== LOC100787558 (Sulfite oxidase) in Glycine max [I1N786] ==

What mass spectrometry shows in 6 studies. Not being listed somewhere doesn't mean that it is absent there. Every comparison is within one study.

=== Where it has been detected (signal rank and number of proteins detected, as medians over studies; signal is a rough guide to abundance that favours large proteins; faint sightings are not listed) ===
- seed	rank 1300 of 3500 (1 study)
- root	rank 1800 of 5500 (1 study)
- leaf	rank 1800 of 4500 (2 studies, 850 to 2700)
- alternative protein food	rank 1700 of 4300 (1 study)
- radicle	rank 1600 of 3100 (1 study)